ADAM10 Uncharacterized protein in Cavia porcellus

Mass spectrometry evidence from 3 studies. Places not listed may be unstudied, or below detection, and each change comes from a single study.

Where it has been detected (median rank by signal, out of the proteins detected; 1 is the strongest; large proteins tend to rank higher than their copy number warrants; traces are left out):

choroid | no. 540 of 6700 (1 study)
cochlea | no. 560 of 1300 (1 study)
sclera | no. 2500 of 6100 (1 study)
retina | no. 4300 of 6600 (1 study)

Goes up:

left ventricle free wall of guinea pig hearts; aortic constriction plus isoproterenol heart failure vs sham control: 1.3× (n=4)